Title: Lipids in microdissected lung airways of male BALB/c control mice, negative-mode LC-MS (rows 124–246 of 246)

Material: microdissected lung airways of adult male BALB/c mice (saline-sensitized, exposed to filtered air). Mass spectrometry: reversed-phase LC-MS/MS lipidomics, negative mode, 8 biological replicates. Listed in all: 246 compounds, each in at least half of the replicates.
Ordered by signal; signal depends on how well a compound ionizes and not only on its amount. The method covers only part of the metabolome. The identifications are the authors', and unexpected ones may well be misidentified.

PE O-16:1_16:1; PS 18:1_22:6; FA 24:4; PS 18:0_24:0; CL 18:1_18:2_18:2_22:6; PE 18:0_20:1; PE O-18:1_16:0; PI O-18:1_20:4; PI 18:1_22:6; PA 18:0_20:4; PE 24:0_18:1; PG 18:1_18:1; PE 16:0_16:1; PS 16:0_18:2; PE 17:0_22:6; PS 18:0_20:5; Cer 40:1;O2; PE O-16:0_18:1; FA 24:2; LPE 18:1; PE 16:0_16:0; PE O-17:1_22:4; LPE 22:4; PG 18:0_20:3; PE 16:0_18:3; CL 18:2_18:2_18:2_20:3; PG 16:0_20:5; PG 14:0_16:0; PI 18:1_22:5.
PE 16:0_18:0; LPC 20:0; PA 16:0_16:0; PC 36:5; PG 20:4_22:6; Cer 18:1;O2/24:0; FA 22:2; PE 16:1_20:4; PI 16:0_20:5; PA 16:0_18:2; PE 16:1_18:2; PS 16:0_16:0; CL 18:1_18:2_18:1_20:3; PE P-36:4;O; SM 38:1;O2; PC O-16:0_18:2; PA 16:0_20:4; PE 19:0_20:4; CL 16:0_18:1_18:1_18:2; PE O-19:1_20:4; FA 18:5; PE O-20:3_22:6; PE O-17:1_22:5; PG 22:5_22:6; PE 17:0_18:1; PE 18:0_24:5; PS 18:1_18:2; PG 18:1_20:4; HexCer 16:1;O2/24:0;O.
PI 16:0_16:0; PE O-18:3_22:5; PA 16:0_16:1; PG 18:0_22:6; PI O-16:0_20:4; FA 20:1;O2; PG 18:2_18:2; PE 18:1_22:1; PS 20:4_20:4; PE 22:0_18:1; FA 22:3; PE P-40:6;O3; PE 18:1_24:1; LPS 18:0; PI O-16:0_22:6; CL 18:1_18:1_18:1_18:2; Cer 18:2;O2/24:1; PE 18:0_24:4; PC O-16:0_16:1; PC O-18:1_22:6; PE O-18:1_22:3; PS 16:0_16:1; PE O-19:1_22:6; FA 24:5; PI 16:0_20:3; PE O-14:1_20:4; LPC 24:0; PI O-18:0_20:4; PG 16:0_18:3.
LPI 20:4; PE 18:0_22:3; SM 40:2;O2; PG 18:1_22:5; SM 39:2;O2; CL 18:1_18:1_18:2_20:3; CL 18:2_18:2_18:2_20:4; SM 34:2; PE O-18:1_24:6; PG 22:4_22:6; PE 22:0_20:4; LPG 16:0; PC 38:3; LPC 17:0; ST 28:1; LPC O-16:0; Cer 40:2;O2; PE 17:0_18:2; CL 18:1_18:2_18:2_20:4; PC 40:4; SM 40:3; PG 20:3_22:6; CL 16:1_18:2_18:2_18:2; LPC 20:4; SM 43:2;O2; Cer 43:1;O2; PE 36:4;O; Cer 34:0;O2; PG 20:5_22:6.
Cer 32:1;O2; PC 36:4;O; GlcCer 18:1;O2/22:0; FA 18:3;O; PC 38:4; PC 38:6; LPC 16:1.